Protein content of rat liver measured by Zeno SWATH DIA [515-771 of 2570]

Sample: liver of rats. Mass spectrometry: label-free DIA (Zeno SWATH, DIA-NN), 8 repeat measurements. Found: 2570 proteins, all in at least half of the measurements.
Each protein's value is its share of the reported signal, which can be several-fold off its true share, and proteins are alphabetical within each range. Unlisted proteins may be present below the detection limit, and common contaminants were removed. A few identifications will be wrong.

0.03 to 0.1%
gene,accession,protein_name
Aars1,P50475,"Alanine--tRNA ligase, cytoplasmic"
Aass,A2VCW9,"Alpha-aminoadipic semialdehyde synthase, mitochondrial"
Acad11,B3DMA2,Acyl-CoA dehydrogenase family member 11
Acy1a,Q6AYS7,Aminoacylase-1A
Adi1,Q562C9,Acireductone dioxygenase
Ak3,P29411,"GTP:AMP phosphotransferase AK3, mitochondrial"
Aox1,Q9Z0U5,Aldehyde oxidase 1
Apoa2,P04638,Apolipoprotein A-II
Aprt,P36972,Adenine phosphoribosyltransferase
Arhgdia,Q5XI73,Rho GDP-dissociation inhibitor 1
Asgr1,P02706,Asialoglycoprotein receptor 1
Bcar1,Q63767,Breast cancer anti-estrogen resistance protein 1
Cap1,Q08163,Adenylyl cyclase-associated protein 1
Capza2,Q3T1K5,F-actin-capping protein subunit alpha-2
Ccdc50,Q810U0,Coiled-coil domain-containing protein 50
Cdc42,Q8CFN2,Cell division control protein 42 homolog
Col1a1,P02454,Collagen alpha-1(I) chain
Cox7a2,P35171,"Cytochrome c oxidase subunit 7A2, mitochondrial"
Cpox,Q3B7D0,"Oxygen-dependent coproporphyrinogen-III oxidase, mitochondrial"
Cpt2,P18886,"Carnitine O-palmitoyltransferase 2, mitochondrial"
Ctsb,P00787,Cathepsin B
Cyp1a2,P04799,Cytochrome P450 1A2
Cyp2c7,P05179,Cytochrome P450 2C7
Cyp3a18,Q64581,Cytochrome P450 3A18
Cyp4f1,P33274,Cytochrome P450 4F1
Cyp51a1,Q64654,Lanosterol 14-alpha demethylase
Ddc,P14173,Aromatic-L-amino-acid decarboxylase
Dhcr7,Q9Z2Z8,7-dehydrocholesterol reductase
Dhtkd1,Q4KLP0,2-oxoadipate dehydrogenase complex component E1
Dpp4,P14740,Dipeptidyl peptidase 4
Dync1h1,P38650,Cytoplasmic dynein 1 heavy chain 1
Eef1g,Q68FR6,Elongation factor 1-gamma
Ehd3,Q8R491,EH domain-containing protein 3
Eno3,P15429,Beta-enolase
Fahd2a,B2RYW9,"Oxaloacetate tautomerase Fahd2a, mitochondrial"
Fgb,P14480,Fibrinogen beta chain
Fgg,P02680,Fibrinogen gamma chain
Fn1,P04937,Fibronectin
Ftl1,P02793,Ferritin light chain 1
Gamt,P10868,Guanidinoacetate N-methyltransferase
Gclc,P19468,Glutamate--cysteine ligase catalytic subunit
Gk,Q63060,Glycerol kinase
Grpel1,P97576,"GrpE protein homolog 1, mitochondrial"
Gsr,P70619,Glutathione reductase
Gstm7,P08009,Glutathione S-transferase Mu 7
H1-0,P43278,Histone H1.0
Hal,P21213,Histidine ammonia-lyase
Hmgcs1,P17425,"Hydroxymethylglutaryl-CoA synthase, cytoplasmic"
Hnrnpd,Q9JJ54,Heterogeneous nuclear ribonucleoprotein D0
Hnrnpf,Q794E4,Heterogeneous nuclear ribonucleoprotein F
Hnrnpm,Q62826,Heterogeneous nuclear ribonucleoprotein M
Hsd17b11,Q6AYS8,Estradiol 17-beta-dehydrogenase 11
Hsd17b13,Q5M875,17-beta-hydroxysteroid dehydrogenase 13
Ift80,Q66HB3,Intraflagellar transport protein 80 homolog
Keg1,Q9Z2Y0,Glycine N-acyltransferase-like protein Keg1
Lasp1,Q99MZ8,LIM and SH3 domain protein 1
Lmna,P48679,Prelamin-A/C
Lonp1,Q924S5,"Lon protease homolog, mitochondrial"
Lypla1,P70470,Acyl-protein thioesterase 1
Macroh2a1,Q02874,Core histone macro-H2A.1
Mat2a,P18298,S-adenosylmethionine synthase isoform type-2
Mlec,Q5FVQ4,Malectin
Mpc2,P38718,Mitochondrial pyruvate carrier 2
Mtpn,P62775,Myotrophin
Nampt,Q80Z29,Nicotinamide phosphoribosyltransferase
Ndufa10,Q561S0,"NADH dehydrogenase [ubiquinone] 1 alpha subcomplex subunit 10, mitochondrial"
Ndufs1,Q66HF1,"NADH-ubiquinone oxidoreductase 75 kDa subunit, mitochondrial"
Ndufs6,P52504,"NADH dehydrogenase [ubiquinone] iron-sulfur protein 6, mitochondrial"
Nit1,Q7TQ94,Deaminated glutathione amidase
Nono,Q5FVM4,Non-POU domain-containing octamer-binding protein
Pck1,P07379,"Phosphoenolpyruvate carboxykinase, cytosolic [GTP]"
Pdha2,Q06437,"Pyruvate dehydrogenase E1 component subunit alpha, testis-specific form, mitochondrial"
Pdlim1,P52944,PDZ and LIM domain protein 1
Pgls,P85971,6-phosphogluconolactonase
Psma2,P17220,Proteasome subunit alpha type-2
Psma4,P21670,Proteasome subunit alpha type-4
Psmb1,P18421,Proteasome subunit beta type-1
Psmc3,Q63569,26S proteasome regulatory subunit 6A
Psme2,Q63798,Proteasome activator complex subunit 2
Ptbp1,Q00438,Polypyrimidine tract-binding protein 1
Ptgr1,P97584,Prostaglandin reductase 1
Q5U2Q3,Q5U2Q3,Ester hydrolase C11orf54 homolog
Qprt,Q5I0M2,Nicotinate-nucleotide pyrophosphorylase [carboxylating]
Rab7a,P09527,Ras-related protein Rab-7a
Rad23b,Q4KMA2,UV excision repair protein RAD23 homolog B
Rap1b,Q62636,Ras-related protein Rap-1b
Retsat,Q8VHE9,"All-trans-retinol 13,14-reductase"
Rpl30,P62890,Large ribosomal subunit protein eL30
Rpl36a,P83883,Large ribosomal subunit protein eL42
Rpl37a,P61515,Large ribosomal subunit protein eL43
Rps10,P63326,Small ribosomal subunit protein eS10
Rps15,P62845,Small ribosomal subunit protein uS19
Rps17,P04644,Small ribosomal subunit protein eS17
Rps23,P62268,Small ribosomal subunit protein uS12
Rps24,P62850,Small ribosomal subunit protein eS24
Sec14l2,Q99MS0,SEC14-like protein 2
Slc25a1,P32089,"Tricarboxylate transport protein, mitochondrial"
Slc25a20,P97521,Mitochondrial carnitine/acylcarnitine carrier protein
Slc27a2,P97524,Long-chain fatty acid transport protein 2
Slc2a2,P12336,"Solute carrier family 2, facilitated glucose transporter member 2"
Srsf5,Q09167,Serine/arginine-rich splicing factor 5
Sult1c2a,Q9WUW9,Sulfotransferase 1C2A
Tars1,Q5XHY5,"Threonine--tRNA ligase 1, cytoplasmic"
Tcp1,P28480,T-complex protein 1 subunit alpha
Tubb5,P69897,Tubulin beta-5 chain
Uqcrq,Q7TQ16,Cytochrome b-c1 complex subunit 8
Xdh,P22985,Xanthine dehydrogenase/oxidase
Xylb,Q3MIF4,Xylulose kinase
Ywhag,P61983,14-3-3 protein gamma

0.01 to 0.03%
symbol,accession,description
Abat,P50554,"4-aminobutyrate aminotransferase, mitochondrial"
Abcd3,P16970,ATP-binding cassette sub-family D member 3
Acadsb,P70584,"Short/branched chain specific acyl-CoA dehydrogenase, mitochondrial"
Acat2,Q5XI22,"Acetyl-CoA acetyltransferase, cytosolic"
Actn1,Q9Z1P2,Alpha-actinin-1
Actr2,Q5M7U6,Actin-related protein 2
Actr3,Q4V7C7,Actin-related protein 3
Aldh1b1,Q66HF8,"Aldehyde dehydrogenase X, mitochondrial"
Aldh5a1,P51650,"Succinate-semialdehyde dehydrogenase, mitochondrial"
Ap2m1,P84092,AP-2 complex subunit mu
Apoa4,P02651,Apolipoprotein A-IV
Apoc1,P19939,Apolipoprotein C-I
Apoh,P26644,Beta-2-glycoprotein 1
Arpc2,P85970,Actin-related protein 2/3 complex subunit 2
Atic,O35567,Bifunctional purine biosynthesis protein ATIC
Atp2a2,P11507,Sarcoplasmic/endoplasmic reticulum calcium ATPase 2
Atp5mk,Q9JJW3,"ATP synthase F(0) complex subunit k, mitochondrial"
B2m,P07151,Beta-2-microglobulin
Bbox1,Q9QZU7,Gamma-butyrobetaine dioxygenase
Bckdhb,P35738,"2-oxoisovalerate dehydrogenase subunit beta, mitochondrial"
Ca1,B0BNN3,Carbonic anhydrase 1
Ca2,P27139,Carbonic anhydrase 2
Cand1,P97536,Cullin-associated NEDD8-dissociated protein 1
Capzb,Q5XI32,F-actin-capping protein subunit beta
Cd47,P97829,Leukocyte surface antigen CD47
Cdv3,Q5XIM5,Protein CDV3 homolog
Ceacam1,P16573,Cell adhesion molecule CEACAM1
Ces1c,P10959,Carboxylesterase 1C
Clta,P08081,Clathrin light chain A
Cndp2,Q6Q0N1,Cytosolic non-specific dipeptidase
Cnn3,P37397,Calponin-3
Coq8a,Q5BJQ0,"Atypical kinase COQ8A, mitochondrial"
Coro1b,O89046,Coronin-1B
Cryz,Q6AYT0,Quinone oxidoreductase
Cttn,Q66HL2,Src substrate cortactin
Cyp27a1,P17178,"Sterol 26-hydroxylase, mitochondrial"
Cyp3a2,P05183,Cytochrome P450 3A2
Ddx39b,Q63413,Spliceosome RNA helicase Ddx39b
Dhfr,Q920D2,Dihydrofolate reductase
Dnajb11,Q6TUG0,DnaJ homolog subfamily B member 11
Dpp3,O55096,Dipeptidyl peptidase 3
Dpyd,O89000,Dihydropyrimidine dehydrogenase [NADP(+)]
Eif2s3,P81795,"Eukaryotic translation initiation factor 2 subunit 3, X-linked"
Fam162a,Q4QQV3,Protein FAM162A
Fdx1,P24483,"Adrenodoxin, mitochondrial"
Fdxr,P56522,"NADPH:adrenodoxin oxidoreductase, mitochondrial"
Fkbp4,Q9QVC8,Peptidyl-prolyl cis-trans isomerase FKBP4
Gc,P04276,Vitamin D-binding protein
Gckr,Q07071,Glucokinase regulatory protein
Glrx3,Q9JLZ1,Glutaredoxin-3
Glyctk,Q0VGK3,Glycerate kinase
Gnai2,P04897,Guanine nucleotide-binding protein G(i) subunit alpha-2
Gpt,P25409,Alanine aminotransferase 1
Gss,P46413,Glutathione synthetase
Hao2,Q07523,2-Hydroxyacid oxidase 2
Hnrnpa1,P04256,Heterogeneous nuclear ribonucleoprotein A1
Hnrnpdl,Q3SWU3,Heterogeneous nuclear ribonucleoprotein D-like
Hnrnpl,F1LQ48,Heterogeneous nuclear ribonucleoprotein L
Hpx,P20059,Hemopexin
Hsd17b8,Q6MGB5,(3R)-3-hydroxyacyl-CoA dehydrogenase
Hspa4,O88600,Heat shock 70 kDa protein 4
Iah1,Q711G3,Isoamyl acetate-hydrolyzing esterase 1 homolog
Igh-1a,P20761,Ig gamma-2B chain C region
Itpa,D3ZW55,Inosine triphosphate pyrophosphatase
Khsrp,Q99PF5,Far upstream element-binding protein 2
Kmo,O88867,Kynurenine 3-monooxygenase
Lima1,F1LR10,LIM domain and actin-binding protein 1
Lrrc7,P70587,Leucine-rich repeat-containing protein 7
M6pr,Q6AY20,Cation-dependent mannose-6-phosphate receptor
Mbl2,P08661,Mannose-binding protein C
Mcfd2,Q8K5B3,Multiple coagulation factor deficiency protein 2 homolog
Me1,P13697,NADP-dependent malic enzyme
Mpc1,P63031,Mitochondrial pyruvate carrier 1
Mtarc2,O88994,Mitochondrial amidoxime reducing component 2
Myl9,Q64122,Myosin regulatory light polypeptide 9
Nadk2,Q1HCL7,"NAD kinase 2, mitochondrial"
Nedd8,Q71UE8,Ubiquitin-like protein NEDD8
Nherf1,Q9JJ19,Na(+)/H(+) exchange regulatory cofactor NHE-RF1
Npm1,P13084,Nucleophosmin
Nutf2,P61972,Nuclear transport factor 2
Ociad1,Q5XIG4,OCIA domain-containing protein 1
Ogdh,Q5XI78,2-oxoglutarate dehydrogenase complex component E1
Optn,Q8R5M4,Optineurin
P81828,P81828,Urinary protein 2
Pa2g4,Q6AYD3,Proliferation-associated protein 2G4
Pccb,P07633,"Propionyl-CoA carboxylase beta chain, mitochondrial"
Pcyt2,O88637,Ethanolamine-phosphate cytidylyltransferase
Pdcd6ip,Q9QZA2,Programmed cell death 6-interacting protein
Pdxk,O35331,Pyridoxal kinase
Phgdh,O08651,D-3-phosphoglycerate dehydrogenase
Plec,P30427,Plectin
Plg,Q01177,Plasminogen
Pnpo,O88794,Pyridoxine-5'-phosphate oxidase
Pon2,Q6AXM8,Serum paraoxonase/arylesterase 2
Ppid,Q6DGG0,Peptidyl-prolyl cis-trans isomerase D
Ppif,P29117,"Peptidyl-prolyl cis-trans isomerase F, mitochondrial"
Psap,P10960,Prosaposin
Psma3,P18422,Proteasome subunit alpha type-3
Psma5,P34064,Proteasome subunit alpha type-5
Psma6,P60901,Proteasome subunit alpha type-6
Psmb4,P34067,Proteasome subunit beta type-4
Psmb7,Q9JHW0,Proteasome subunit beta type-7
Psmc1,P62193,26S proteasome regulatory subunit 4
Psmc2,Q63347,26S proteasome regulatory subunit 7
Psmc5,P62198,26S proteasome regulatory subunit 8
Ptbp2,Q66H20,Polypyrimidine tract-binding protein 2
Rab11b,O35509,Ras-related protein Rab-11B
Rab5a,M0RC99,Ras-related protein Rab-5A
Rlc-a,P13832,Myosin regulatory light chain RLC-A
Rnh1,P29315,Ribonuclease inhibitor
Rps27l,P24051,Small ribosomal subunit protein eS27-like
Rps29,P62275,Small ribosomal subunit protein uS14
Rps5,P24050,Small ribosomal subunit protein uS7
Rtcb,Q6AYT3,RNA-splicing ligase RtcB homolog
Sars1,Q6P799,"Serine--tRNA ligase, cytoplasmic"
Sccpdh,Q6AY30,Saccharopine dehydrogenase-like oxidoreductase
Sec14l3,Q9Z1J8,SEC14-like protein 3
Sec22b,Q4KM74,Vesicle-trafficking protein SEC22b
Sec31a,Q9Z2Q1,Protein transport protein Sec31A
Serbp1,Q6AXS5,SERPINE1 mRNA-binding protein 1
Slc25a15,A0A0G2K309,Mitochondrial ornithine transporter 1
Slc25a18,Q505J6,Mitochondrial glutamate carrier 2
Snx3,Q5U211,Sorting nexin-3
Sorbs2,O35413,Sorbin and SH3 domain-containing protein 2
Spg7,Q7TT47,Mitochondrial inner membrane m-AAA protease component paraplegin
Spr,P18297,Sepiapterin reductase
Sptan1,P16086,"Spectrin alpha chain, non-erythrocytic 1"
Sptbn2,Q9QWN8,"Spectrin beta chain, non-erythrocytic 2"
Stbd1,Q5FVN1,Starch-binding domain-containing protein 1
Syncrip,Q7TP47,Heterogeneous nuclear ribonucleoprotein Q
Tagln2,Q5XFX0,Transgelin-2
Timm8a,Q9WVA1,Mitochondrial import inner membrane translocase subunit Tim8 A
Timm9,Q9WV97,Mitochondrial import inner membrane translocase subunit Tim9
Tmed2,Q63524,Transmembrane emp24 domain-containing protein 2
Ttpa,P41034,Alpha-tocopherol transfer protein
Txnl1,Q920J4,Thioredoxin-like protein 1
Txnrd1,O89049,"Thioredoxin reductase 1, cytoplasmic"
Txnrd2,Q9Z0J5,"Thioredoxin reductase 2, mitochondrial"
Ube2d3,P61078,Ubiquitin-conjugating enzyme E2 D3
Ube2v2,Q7M767,Ubiquitin-conjugating enzyme E2 variant 2
Uggt1,Q9JLA3,UDP-glucose:glycoprotein glucosyltransferase 1
Ugt2b37,P19488,UDP-glucuronosyltransferase 2B37
Uso1,P41542,General vesicular transport factor p115
Vapb,Q9Z269,Vesicle-associated membrane protein-associated protein B
Vcl,P85972,Vinculin
Vdac3,Q9R1Z0,Non-selective voltage-gated ion channel VDAC3
Yars1,Q4KM49,"Tyrosine--tRNA ligase, cytoplasmic"
Ywhab,P35213,14-3-3 protein beta/alpha